ganab.S, Neutral alpha-glucosidase AB in Xenopus laevis

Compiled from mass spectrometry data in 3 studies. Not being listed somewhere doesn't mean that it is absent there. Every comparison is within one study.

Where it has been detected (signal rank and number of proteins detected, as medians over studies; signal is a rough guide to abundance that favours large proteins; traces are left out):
* oocytes | rank 860 of 5100 (1 study)
* animal cap blastomeres | rank 490 of 740 (1 study)

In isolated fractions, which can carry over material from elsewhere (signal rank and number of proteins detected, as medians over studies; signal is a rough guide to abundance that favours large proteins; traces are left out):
* egg extract, sucrose gradient fraction | rank 130 of 2000 (1 study)